# TG 18:0_30:0

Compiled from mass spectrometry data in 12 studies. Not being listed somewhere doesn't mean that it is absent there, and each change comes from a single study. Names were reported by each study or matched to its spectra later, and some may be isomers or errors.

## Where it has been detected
- blood plasma (Homo sapiens)  4 studies
- blood serum (Bos taurus)  1 study
- melanoma xenograft tumor (Homo sapiens with Mus musculus)  1 study
- blood serum (Homo sapiens)  1 study
- umbilical cord blood plasma (Homo sapiens)  1 study
- MCF-7 cells (Homo sapiens)  1 study
- T-47D cells (Homo sapiens)  1 study
- A549 cells (Homo sapiens)  1 study
- bone marrow-derived macrophages (Mus musculus)  1 study
- blood plasma (Mus musculus)  1 study
- liver (Mus musculus)  1 study

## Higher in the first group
- plasma of mice bearing A375 human melanoma xenografts; long-chain triglyceride ketogenic diet vs control diet: 9.1x (n=11)
- plasma of mice bearing A375 human melanoma xenografts; LCT-MCT ketogenic diet vs control diet: 7.5x (n=10)
- plasma of mice bearing WM3000 human melanoma xenografts; long-chain triglyceride ketogenic diet vs control diet: 24x (n=12)
- plasma of mice bearing WM3000 human melanoma xenografts; LCT-MCT ketogenic diet vs control diet: 19x (n=12); this study has 3 more such comparisons
- bone marrow-derived macrophages from male C57BL/6J mice; acetylated LDL preload vs untreated: 10x (n=4)
- bone marrow-derived macrophages from male C57BL/6J mice; TLR2 ligand (48 h) vs untreated: 4.4x (n=4)
- bone marrow-derived macrophages from male C57BL/6J mice; TLR3 ligand (48 h) vs untreated: 31x (n=4)
- bone marrow-derived macrophages from male C57BL/6J mice; TLR4 ligand (48 h) vs untreated: 75x (n=4); this study has 5 more such comparisons
- bone marrow-derived macrophages differentiated in culture from C57BL/6J mice; TLR2 ligand (24 h) vs untreated: 1.9x (n=4)
- bone marrow-derived macrophages differentiated in culture from C57BL/6J mice; TLR3 ligand (24 h) vs untreated: 1.8x (n=4)
- bone marrow-derived macrophages differentiated in culture from C57BL/6J mice; TLR4 ligand (24 h) vs untreated: 2.8x (n=4)
- bone marrow-derived macrophages differentiated in culture from C57BL/6J mice; TLR7 ligand (24 h) vs untreated: 1.9x (n=4); this study has 6 more such comparisons
- bone marrow-derived macrophages from C57BL/6J mice; TLR2 ligand (48 h) vs untreated, wild type: 6x (n=4)
- bone marrow-derived macrophages from C57BL/6J mice; TLR3 ligand (48 h) vs untreated, wild type: 15x (n=3)
- bone marrow-derived macrophages from C57BL/6J mice; TLR4 ligand (48 h) vs untreated, wild type: 32x (n=4)
- bone marrow-derived macrophages from C57BL/6J mice; TLR2 ligand (48 h) vs untreated, TRIF knockout: 4.8x (n=4); this study has 2 more such comparisons
- bone marrow-derived macrophages from C57BL/6J mice; TLR2 ligand (48 h) vs untreated: 5x (n=4)
- bone marrow-derived macrophages from C57BL/6J mice; TLR3 ligand (48 h) vs untreated: 28x (n=4)
- bone marrow-derived macrophages from C57BL/6J mice; TLR4 ligand (48 h) vs untreated: 38x (n=4)
- bone marrow-derived macrophages from C57BL/6J mice; TLR7 ligand (48 h) vs untreated: 26x (n=4); this study has 2 more such comparisons
- bone marrow-derived macrophages from C57BL/6J mice, wild-type; interferon-beta vs untreated: 2.7x (n=4)
- bone marrow-derived macrophages from C57BL/6J mice, wild-type; interferon-gamma vs untreated: 1.6x (n=4)
- bone marrow-derived macrophages from C57BL/6J mice, wild-type; TLR3 ligand vs untreated: 9.5x (n=4)
- bone marrow-derived macrophages from C57BL/6J mice, wild-type; TLR4 ligand vs untreated: 15x (n=4); this study has 4 more such comparisons
- human MCF-7 breast cancer cells; giredestrant (2 days) vs DMSO: 1.5x (n=4)
- human MCF-7 breast cancer cells; giredestrant (7 days) vs DMSO: 1.6x (n=4)
- human MCF-7 breast cancer cells; giredestrant (1 nM, 7 days) vs DMSO: 2.1x (n=4)
- human MCF-7 breast cancer cells; palbociclib (200 nM, 7 days) vs DMSO: 1.6x (n=4)
- human MCF-7 breast cancer cells; giredestrant plus palbociclib (7 days) vs DMSO: 3.7x (n=4)

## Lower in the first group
- human A549 lung cancer cells with doxycycline-inducible NRF2 shRNA and rescue construct; doxycycline vs no doxycycline, luciferase construct: 2x (n=4)